## Metabolites identified in the spleen of uninfected Golden Syrian hamsters (positive-mode LC-MS/MS)

Spleens from uninfected, saline-perfused Golden Syrian hamsters were analysed as controls in a study of visceral leishmaniasis caused by Leishmania donovani. In infected animals the spleen is a main site of parasite growth. Each spleen was sampled twice, and combined aqueous and organic extracts were run on C8 reversed-phase LC-MS/MS in positive mode. Compounds were named by matching fragment spectra to libraries, so only a small subset of metabolites is represented.

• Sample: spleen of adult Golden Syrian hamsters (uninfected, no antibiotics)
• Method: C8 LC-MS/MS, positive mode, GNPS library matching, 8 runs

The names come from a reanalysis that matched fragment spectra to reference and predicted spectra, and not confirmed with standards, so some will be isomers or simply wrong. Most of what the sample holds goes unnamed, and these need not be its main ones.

• Arginine; seen in 8 of 8 runs
• Ergothioneine; seen in 8 of 8 runs
• Glutamic acid; seen in 8 of 8 runs
• Pantothenic acid; seen in 8 of 8 runs
• Spermidine; seen in 8 of 8 runs
• Spermine; seen in 8 of 8 runs
• Glycerophosphocholine; seen in 6 of 8 runs
• Histidine; seen in 6 of 8 runs
• Kynurenine; seen in 6 of 8 runs
• N-Acetylmethionine; seen in 6 of 8 runs
• Phosphocholine; seen in 6 of 8 runs
• Taurine; seen in 5 of 8 runs
• Glycocholic acid; seen in 2 of 8 runs
• N6-Succinyladenosine; seen in 2 of 8 runs
• Riboflavin; seen in 2 of 8 runs
• Tryptophan; seen in 2 of 8 runs

Arginine, glutamic acid, the polyamines spermidine and spermine, and ergothioneine were matched in every run. Polyamines are abundant in proliferating lymphoid cells, and ergothioneine, a dietary antioxidant, is known to accumulate in blood cells. Kynurenine, a product of tryptophan breakdown by immune cells, was also matched in most runs. Because each spleen was sampled twice, the eight runs represent fewer animals than runs.